**P0705A05.112-2, Os08g0564300 protein, Oryza sativa**

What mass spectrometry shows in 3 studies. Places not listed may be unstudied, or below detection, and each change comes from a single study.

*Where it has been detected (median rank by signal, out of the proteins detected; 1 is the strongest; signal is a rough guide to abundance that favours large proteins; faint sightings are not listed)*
- leaf; rank 3100 of 7700 (2 studies, 2300 to 4000)

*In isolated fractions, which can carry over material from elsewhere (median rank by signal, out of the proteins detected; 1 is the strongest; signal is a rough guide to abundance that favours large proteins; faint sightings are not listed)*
- leaf sheath, plasma membrane; rank 31 of 1900 (1 study)
- etiolated seedling, plasma membrane; rank 29 of 1500 (1 study)
- leaf, plasma membrane; rank 61 of 2000 (1 study)